## Raph1 (Ras association (RalGDS/AF-6) and pleckstrin homology domains 1) in Mus musculus [F2Z3U3]

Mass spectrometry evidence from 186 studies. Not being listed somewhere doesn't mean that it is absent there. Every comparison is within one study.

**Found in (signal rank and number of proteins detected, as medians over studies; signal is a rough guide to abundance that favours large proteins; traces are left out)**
- lung fibroblasts  no. 680 of 7100 (1 study)
- ML-1 cells  no. 1100 of 7000 (1 study)
- mesangial cells  no. 750 of 3500 (1 study)
- glomerular endothelial cells  no. 850 of 4000 (1 study)
- liver sinusoidal endothelial cells  no. 1200 of 6500 (1 study)
- kidney glomerulus  no. 1600 of 8800 (1 study)
- thalamus  no. 1600 of 8800 (1 study)
- glomeruli  no. 1700 of 9700 (1 study)
- LM3 cells  no. 1400 of 5800 (1 study)
- liver endothelial cells  no. 1300 of 4100 (1 study)
- prefrontal cortex  no. 1600 of 5600 (4 studies, 1400 to 2500)
- LLC cells  no. 1600 of 5500 (1 study)
- osteoclasts  no. 1400 of 3400 (1 study)
- skin fibroblasts  no. 1700 of 5400 (1 study)
- cultured hippocampal neurons  no. 1700 of 4400 (1 study)
- cerebral cortex  no. 2000 of 6300 (5 studies, 1500 to 2600)
- hepatoma cells  no. 2500 of 8600 (1 study)
- C2C12 cells  no. 2200 of 6100 (2 studies, 1700 to 2800)
- primary neurons  no. 2700 of 9200 (1 study)
- Th17 cells  no. 2300 of 6000 (1 study)
- IMG microglial cells  no. 2800 of 8100 (1 study)
- dentate gyrus  no. 2100 of 4700 (1 study)
- heart  no. 2200 of 4700 (14 studies, middle half 1600 to 2700)
- colon  no. 2500 of 6100 (2 studies, 600 to 4400)
- iKras PDAC cells  no. 2300 of 5100 (1 study)
- cortex  no. 2700 of 6700 (1 study)
- brain  no. 2500 of 5900 (22 studies, middle half 2100 to 3200)
- hippocampus  no. 2700 of 6500 (13 studies, middle half 1900 to 3000)
- glomerulus  no. 2800 of 7400 (2 studies, 1700 to 3900)
- bone marrow inflammatory monocytes  no. 2700 of 6700 (1 study)
- large intestine  no. 2900 of 7300 (1 study)
- pluripotent stem cells  no. 2800 of 7000 (1 study)
- lung  no. 2700 of 6300 (10 studies, middle half 2200 to 3100)
- hippocampal neurons  no. 2900 of 7300 (2 studies, 2600 to 3200)
- liver  no. 2600 of 5700 (30 studies, middle half 2100 to 2800)
- skeletal muscle  no. 2500 of 5100 (2 studies, 2400 to 2500)
- cortical neurons  no. 2700 of 6000 (5 studies, 1500 to 3200)
- AML12 cells  no. 2100 of 3700 (1 study)
- intestine  no. 3100 of 7800 (2 studies, 2500 to 3700)
- hepatocytes  no. 3000 of 7100 (2 studies, 1500 to 4600)
- bone marrow-derived macrophages  no. 2800 of 6200 (3 studies, 2700 to 3500)
- bone marrow  no. 2900 of 6200 (1 study)
- hypothalamus  no. 3000 of 6300 (3 studies, 2700 to 3600)
- small intestine  no. 2800 of 5200 (1 study)
- right ventricle  no. 2800 of 5000 (2 studies, 2200 to 3400)
- CGR8 cells  no. 3100 of 6000 (1 study)
- spleen  no. 3500 of 7500 (5 studies, 2800 to 5500)
- nucleus accumbens  no. 3000 of 5400 (1 study)
- left atrium  no. 3000 of 5500 (1 study)
- intestinal crypts  no. 2600 of 4100 (1 study)
- embryonic fibroblasts  no. 3400 of 6700 (8 studies, middle half 2700 to 3900)
- right atrium  no. 3100 of 5500 (1 study)
- subcutaneous white adipose tissue  no. 3200 of 6100 (1 study)
- cerebellum  no. 3400 of 6600 (3 studies, 3300 to 4000)
- cultured microglia  no. 3500 of 7000 (1 study)
- Hoxb8-derived macrophages  no. 3100 of 5100 (2 studies, 2800 to 3400)
- somites  no. 3700 of 7500 (1 study)
- striatum  no. 3200 of 5100 (5 studies, 2000 to 3700)
- kidney  no. 3900 of 7500 (4 studies, 3300 to 4900)
- gonadal adipose tissue  no. 3600 of 6400 (1 study)
- posterior presomitic mesoderm  no. 3900 of 7400 (1 study)
- anterior presomitic mesoderm  no. 4000 of 7500 (1 study)
- midbrain  no. 3300 of 5100 (1 study)
- BV-2 cells  no. 3900 of 7100 (2 studies, 3800 to 3900)
- spinal cord neural stem cells  no. 3400 of 5400 (1 study)
- bEnd.3 cells  no. 3500 of 5600 (1 study)
- stomach  no. 4200 of 7700 (3 studies, 3100 to 5200)
- retinal progenitor cells  no. 3300 of 4700 (1 study)
- fibroblasts  no. 4300 of 7900 (1 study)
- CD8+ T cells  no. 4300 of 7800 (2 studies, 3400 to 5200)
- embryonic stem cells  no. 3600 of 5200 (5 studies, 3100 to 4400)
- cardiomyocytes  no. 3700 of 5500 (1 study)
- thoracic aorta  no. 4600 of 7900 (1 study)
- MH22a cells  no. 4200 of 6300 (1 study)
- cytotoxic T cells  no. 4300 of 6800 (2 studies, 4300 to 4400)
- ileum  no. 4100 of 6100 (1 study)
- primary myoblasts  no. 4100 of 6000 (1 study)
- lymph node T cells  no. 4500 of 7000 (1 study)
- Th2 cells  no. 4700 of 7200 (2 studies, 4500 to 4900)
- pancreas  no. 5300 of 7900 (1 study)
- MIN6 cells  no. 5800 of 8300 (1 study)

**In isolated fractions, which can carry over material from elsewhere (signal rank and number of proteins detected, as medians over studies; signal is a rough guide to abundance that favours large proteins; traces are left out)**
- cerebral cortex, synaptoneurosomes  no. 1300 of 8600 (1 study)
- cerebral cortex, synaptosomes  no. 1300 of 8100 (1 study)
- MH-S cells, extracellular vesicles  no. 1100 of 4300 (1 study)
- heart left ventricle, soluble fraction  no. 1200 of 5500 (1 study)
- cerebral cortex, cytosol  no. 1700 of 8200 (1 study)
- hippocampus, synaptosomes  no. 1800 of 8100 (1 study)
- hippocampus, cytosol  no. 2100 of 7800 (1 study)

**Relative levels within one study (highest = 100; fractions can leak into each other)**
- brain 100, liver 78, kidney 44
- brain 100, liver 82, lung 77, heart 72, down to gonadal adipose tissue 32

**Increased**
- FOXK1 overexpression vs empty vector, both activated with CD3/CD28 for 48 h — primary CD4+ T cells from mice transduced with a Foxk1 vector vs primary CD4+ T cells from mice transduced with an empty vector — 1.5x (n=4)
- Hpb infection (day 14) vs naive, in control mice — duodenum of adult MCPT5WT x ST2f/f littermate control mice — 2x (n=4)
- 72 h of epiblast-like cell induction vs untreated — mouse embryonic stem cells (E14TG2a) differentiated towards epiblast-like cells — 1.5x (n=4)
- 120 h vs 0 h — mouse embryonic stem cell-derived gastruloids — 1.6x (n=3)
- Rbm20-R636Q homozygous (DCM) vs wild type, both given PBS — hearts of mice — 1.4x (n=4)
- Rbm20 R636Q knock-in vs wild type — NP-40 soluble fraction of left ventricles of 14-17 week old mice — 1.4x (n=6)
- interleukin-4 (24 h) vs untreated, in wild type cells — immortalized adult-derived mouse microglial (IMG) cells — 1.9x (n=3)
- interleukin-4 (24 h) vs untreated, in Kdm5b knockout cells — immortalized adult-derived mouse microglial (IMG) cells — 1.9x (n=3)
- Slc6a6 (TauT) knockout vs wild type — Lin-negative leukemia stem cells sorted from spleens of leukemic mice — 4x (n=5)
- hepatocyte Tsc1 knockout with RagA GTP vs wild type — livers of adult female mice after 24 h fasting — 1.8x (n=4)
- IL-4 vs untreated — cultured primary mouse mast cells — 1.7x (n=4)
- IgE and IL-4 vs untreated — cultured primary mouse mast cells — 1.9x (n=4)
- IgE and IL-33 vs untreated — cultured primary mouse mast cells — 1.7x (n=4)
- IL-4 and IL-33 vs untreated — cultured primary mouse mast cells — 2x (n=4)
- IgE, IL-4 and IL-33 vs untreated — cultured primary mouse mast cells — 1.9x (n=4)
- low arginine vs normal arginine medium, both with GCN2iB — mouse MBEC4 brain microvascular endothelial cells — 1.5x (n=3)

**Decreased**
- CYLD-deficient vs wild-type, day 3 of reprogramming — mouse embryonic fibroblasts and early iPSC colonies during reprogramming with Yamanaka factors — 1.7x (n=3)
- 2iL to serum/LIF for 1 day vs 2iL — mouse E14Tg2a embryonic stem cells — quantified only in 2iL ground state (n=3)
- heterozygous Chchd10 mutant knock-in vs wild type — heart tissue of mice — 1.4x (n=4)
- postnatal day 5 vs day 2 — oocytes isolated from mouse ovaries — 2.6x (n=6)

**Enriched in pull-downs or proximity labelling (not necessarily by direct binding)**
- BirA*-ILK proximity labelling vs BirA* control — streptavidin pull-downs of biotinylated proteins from mouse im-PSC-C2 pancreatic fibroblasts — 5.7x (n=3)
- BirA*-LPP proximity labelling vs BirA* alone — streptavidin pull-downs of biotinylated proteins from mouse im-PSC-C2 pancreatic fibroblasts — 2.3x (n=3)
- BirA*-PINCH proximity labelling vs BirA* control — streptavidin pull-downs of biotinylated proteins from mouse im-PSC-C2 pancreatic fibroblasts — 3.2x (n=3)
- BirA*-β-Pix proximity labelling vs BirA* control — streptavidin pull-downs of biotinylated proteins from mouse im-PSC-C2 pancreatic fibroblasts — 2.2x (n=3); this study has 3 more such comparisons
- BIN1 isoform 1-TurboID vs cytosolic TurboID proximity labeling — streptavidin pull-downs of TurboID-biotinylated proteins from mouse N2a neuroblastoma cells stably expressing TurboID, labelled with 50 µM biotin for 30 min — 2.3x (n=3)

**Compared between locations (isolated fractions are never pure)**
- cerebellum vs frontal cortex — Mus musculus — 1.8x lower (n=8)
- kidney vs brain — Mus musculus — 2.3x lower (n=2)
- kidney vs liver, ZT4 — Mus musculus nuclear extract — 3.6x lower (n=3)
- kidney vs liver, ZT7 — Mus musculus nuclear extract — 4.6x lower (n=3)
- kidney vs liver, ZT10 — Mus musculus nuclear extract — 4.1x lower (n=3)
- left atrium vs left ventricle — heart tissue of mice — 2x lower (n=3)
- liver vs brain — Mus musculus — 1.6x higher (n=2)
- podocytes vs endothelial cells — Mus musculus — 15x lower (n=5)
- right atrium vs right ventricle — heart tissue of mice — 1.8x lower (n=3)

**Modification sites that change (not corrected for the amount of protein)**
- S1011 phosphorylation (F2Z3U3): 32 °C vs 37 °C, both in 350 mOsm/l medium — quiescent primary lung fibroblasts from mice, grown to confluence in culture — 1.8x lower (n=2)
- S1027 phosphorylation (F2Z3U3): TNF vs untreated, both insulin-stimulated — mouse 3T3-L1 adipocytes differentiated in culture — 1.6x higher (n=4)
- S1027 phosphorylation (F2Z3U3): 32 °C vs 37 °C, both in 350 mOsm/l medium — quiescent primary lung fibroblasts from mice, grown to confluence in culture — 2x lower (n=2)
- S1169 phosphorylation (F2Z3U3): insulin stimulation vs no insulin, both untreated — 3T3-L1 adipocytes differentiated in culture from fibroblasts — 4x higher (n=4)
- S1169 phosphorylation (F2Z3U3): insulin (100 nM, 10 min) vs no insulin, in control cells — mouse 3T3-L1 adipocytes differentiated in culture — 3.5x higher (n=6)
- S1169 phosphorylation (F2Z3U3): insulin (100 nM, 10 min) vs no insulin, in dexamethasone-treated cells — mouse 3T3-L1 adipocytes differentiated in culture — 3.8x higher (n=4)
- S1169 phosphorylation (F2Z3U3): 32 °C vs 37 °C, both in 350 mOsm/l medium — quiescent primary lung fibroblasts from mice, grown to confluence in culture — 1.7x lower (n=2)
- S192 phosphorylation (F2Z3U3): chronic insulin vs untreated, both insulin-stimulated — mouse 3T3-L1 adipocytes differentiated in culture — 1.6x higher (n=4)
- S192 phosphorylation (F2Z3U3): dexamethasone vs untreated, both unstimulated — mouse 3T3-L1 adipocytes differentiated in culture — 1.9x higher (n=4)
- S192 phosphorylation (F2Z3U3): 32 °C vs 37 °C, both in 350 mOsm/l medium — quiescent primary lung fibroblasts from mice, grown to confluence in culture — 1.7x lower (n=2)
- S197 phosphorylation (F2Z3U3): chronic insulin vs untreated, both insulin-stimulated — mouse 3T3-L1 adipocytes differentiated in culture — 2x higher (n=4)
- S197 phosphorylation (F2Z3U3): 450 mOsm/l medium vs 350 mOsm/l control, both at 37 °C — quiescent primary lung fibroblasts from mice, grown to confluence in culture — 1.9x higher (n=2)
- S197 phosphorylation (F2Z3U3): 32 °C vs 37 °C, both in 350 mOsm/l medium — quiescent primary lung fibroblasts from mice, grown to confluence in culture — 1.9x lower (n=2)
- S211 phosphorylation (F2Z3U3): 32 °C vs 37 °C, both in 350 mOsm/l medium — quiescent primary lung fibroblasts from mice, grown to confluence in culture — 1.4x lower (n=2)
- S214 phosphorylation (F2Z3U3): LY2090314 (100 nM, 20 min) vs DMSO — mouse 3T3-L1 adipocytes differentiated in culture — quantified only in DMSO control (n=4)
- S214 phosphorylation (UID99004): 1 Gy X-rays vs unirradiated, 4 h after irradiation — mouse IB10 embryonic stem cells — 1.7x higher (n=6)
- S218 phosphorylation (UID99006): 0.1 Gy X-rays vs unirradiated, 0.5 h after irradiation — mouse IB10 embryonic stem cells — 2.1x higher (n=6)
- S218 phosphorylation (UID99006): 1 Gy X-rays vs unirradiated, 0.5 h after irradiation — mouse IB10 embryonic stem cells — 1.6x higher (n=6)
- S218 phosphorylation (UID99006): 1 Gy X-rays vs unirradiated, 4 h after irradiation — mouse IB10 embryonic stem cells — 1.7x higher (n=6)
- S41 phosphorylation (F2Z3U3): high KCl (56 mM, 5 min) vs low KCl (5.6 mM, 5 min) — cultured hippocampal neurons from mouse embryos (DIV21) — 2.5x higher (n=4)
- S5 and/or S17 phosphorylation (F2Z3U3): chronic insulin vs untreated, both insulin-stimulated — mouse 3T3-L1 adipocytes differentiated in culture — 1.7x higher (n=4)
- S54 phosphorylation (F2Z3U3): HBSS starvation (1 h) vs fed DMEM, in ULK1-re-expressing cells — ULK1/ULK2 double knockout mouse embryonic fibroblasts — 2.6x higher (n=5)
- S611 phosphorylation (F2Z3U3): insulin stimulation vs no insulin, both untreated — 3T3-L1 adipocytes differentiated in culture from fibroblasts — quantified only in control insulin (n=4)
- S611 phosphorylation (F2Z3U3): chronic insulin vs untreated, both insulin-stimulated — mouse 3T3-L1 adipocytes differentiated in culture — 3.6x lower (n=4)
- S611 phosphorylation (F2Z3U3): 4OHT induction of cRAF-ErT2 (2 h) vs non-induced, both with DMSO — Erk1-knockout, Erk2-null mouse embryonic stem cells expressing analogue-sensitive Erk2 Q103A and inducible cRAF-ErT2 — 2x higher (n=3)
- S611 phosphorylation (F2Z3U3): 1-NM-PP1 vs DMSO pretreatment, both with 4OHT induction — Erk1-knockout, Erk2-null mouse embryonic stem cells expressing analogue-sensitive Erk2 Q103A and inducible cRAF-ErT2 — 1.8x lower (n=3)
- S611 phosphorylation (F2Z3U3): 32 °C vs 37 °C, both in 350 mOsm/l medium — quiescent primary lung fibroblasts from mice, grown to confluence in culture — 2.1x lower (n=2)
- S850 phosphorylation (F2Z3U3): insulin (100 nM, 10 min) vs no insulin, in control cells — mouse 3T3-L1 adipocytes differentiated in culture — 3.2x lower (n=6)
- S850 phosphorylation (F2Z3U3): insulin (100 nM, 10 min) vs no insulin, in dexamethasone-treated cells — mouse 3T3-L1 adipocytes differentiated in culture — 3.2x lower (n=4)
- S850 phosphorylation (F2Z3U3): insulin (100 nM, 10 min) vs no insulin, in MPQ-treated cells — mouse 3T3-L1 adipocytes differentiated in culture — 7.3x lower (n=4)
- S850 phosphorylation (F2Z3U3): antimycin A vs untreated, both unstimulated — mouse 3T3-L1 adipocytes differentiated in culture — 2.5x lower (n=4)
- S850 phosphorylation (F2Z3U3): 32 °C vs 37 °C, both in 350 mOsm/l medium — quiescent primary lung fibroblasts from mice, grown to confluence in culture — 2.2x lower (n=2)
- S858 phosphorylation (F2Z3U3): insulin stimulation vs no insulin, both untreated — 3T3-L1 adipocytes differentiated in culture from fibroblasts — quantified only in control insulin (n=4)
- S858 phosphorylation (F2Z3U3): insulin (100 nM, 10 min) vs no insulin, in control cells — mouse 3T3-L1 adipocytes differentiated in culture — 32x higher (n=6)
- S858 phosphorylation (F2Z3U3): insulin (100 nM, 10 min) vs no insulin, in dexamethasone-treated cells — mouse 3T3-L1 adipocytes differentiated in culture — quantified only in dex insulin (n=4)
- S858 phosphorylation (F2Z3U3): insulin (100 nM, 10 min) vs no insulin, in antimycin A-treated cells — mouse 3T3-L1 adipocytes differentiated in culture — 12x higher (n=4)
- S858 phosphorylation (F2Z3U3): chronic insulin vs untreated, both insulin-stimulated — mouse 3T3-L1 adipocytes differentiated in culture — 4.8x lower (n=4); this study has 2 more such comparisons
- S858 phosphorylation (F2Z3U3): 450 mOsm/l medium vs 350 mOsm/l control, both at 37 °C — quiescent primary lung fibroblasts from mice, grown to confluence in culture — 1.5x lower (n=2)
- S858 phosphorylation (F2Z3U3): 32 °C vs 37 °C, both in 350 mOsm/l medium — quiescent primary lung fibroblasts from mice, grown to confluence in culture — 3.3x lower (n=2)
- S858 and/or S861 phosphorylation (F2Z3U3): 30 min of epiblast-like cell induction vs untreated — mouse embryonic stem cells (E14TG2a) differentiated towards epiblast-like cells — quantified only in 30 min (n=4)
- S858 and/or S861 phosphorylation (F2Z3U3): 4OHT induction of cRAF-ErT2 (2 h) vs non-induced, both with DMSO — Erk1-knockout, Erk2-null mouse embryonic stem cells expressing analogue-sensitive Erk2 Q103A and inducible cRAF-ErT2 — 6.1x higher (n=3)
- S858 and/or S861 phosphorylation (F2Z3U3): 1-NM-PP1 vs DMSO pretreatment, both with 4OHT induction — Erk1-knockout, Erk2-null mouse embryonic stem cells expressing analogue-sensitive Erk2 Q103A and inducible cRAF-ErT2 — 3.2x lower (n=3)
- S861 phosphorylation (F2Z3U3): insulin stimulation vs no insulin, both untreated — 3T3-L1 adipocytes differentiated in culture from fibroblasts — quantified only in control insulin (n=4)
- S861 phosphorylation (F2Z3U3): insulin (100 nM, 10 min) vs no insulin, in control cells — mouse 3T3-L1 adipocytes differentiated in culture — 120x higher (n=6)
- S861 phosphorylation (F2Z3U3): insulin (100 nM, 10 min) vs no insulin, in dexamethasone-treated cells — mouse 3T3-L1 adipocytes differentiated in culture — 170x higher (n=4)
- S861 phosphorylation (F2Z3U3): insulin (100 nM, 10 min) vs no insulin, in TNF-treated cells — mouse 3T3-L1 adipocytes differentiated in culture — 69x higher (n=4)
- S861 phosphorylation (F2Z3U3): insulin (100 nM, 10 min) vs no insulin, in MPQ-treated cells — mouse 3T3-L1 adipocytes differentiated in culture — 130x higher (n=4); this study has 4 more such comparisons
- S861 phosphorylation (F2Z3U3): 450 mOsm/l medium vs 350 mOsm/l control, both at 37 °C — quiescent primary lung fibroblasts from mice, grown to confluence in culture — 1.4x lower (n=2)
- S861 phosphorylation (F2Z3U3): 32 °C vs 37 °C, both in 350 mOsm/l medium — quiescent primary lung fibroblasts from mice, grown to confluence in culture — 2.4x lower (n=2)
- S899 phosphorylation (F2Z3U3): insulin (100 nM, 10 min) vs no insulin, in control cells — mouse 3T3-L1 adipocytes differentiated in culture — 1.5x higher (n=6)
- S899 phosphorylation (F2Z3U3): insulin (100 nM, 10 min) vs no insulin, in dexamethasone-treated cells — mouse 3T3-L1 adipocytes differentiated in culture — 1.9x higher (n=4)
- S899 phosphorylation (F2Z3U3): 32 °C vs 37 °C, both in 350 mOsm/l medium — quiescent primary lung fibroblasts from mice, grown to confluence in culture — 1.7x lower (n=2)
- T1168 phosphorylation (F2Z3U3): insulin (100 nM, 10 min) vs no insulin, in control cells — mouse 3T3-L1 adipocytes differentiated in culture — 3.5x higher (n=6)
- T1168 phosphorylation (F2Z3U3): insulin (100 nM, 10 min) vs no insulin, in MPQ-treated cells — mouse 3T3-L1 adipocytes differentiated in culture — 3.4x higher (n=4)
- T190 phosphorylation (F2Z3U3): 450 mOsm/l medium vs 350 mOsm/l control, both at 37 °C — quiescent primary lung fibroblasts from mice, grown to confluence in culture — 1.7x higher (n=2)
- T190 phosphorylation (F2Z3U3): 32 °C vs 37 °C, both in 350 mOsm/l medium — quiescent primary lung fibroblasts from mice, grown to confluence in culture — 2.1x lower (n=2)
- T614 phosphorylation (F2Z3U3): insulin (100 nM, 10 min) vs no insulin, in control cells — mouse 3T3-L1 adipocytes differentiated in culture — 9.7x higher (n=6)
- T614 phosphorylation (F2Z3U3): insulin (100 nM, 10 min) vs no insulin, in TNF-treated cells — mouse 3T3-L1 adipocytes differentiated in culture — 7x higher (n=4)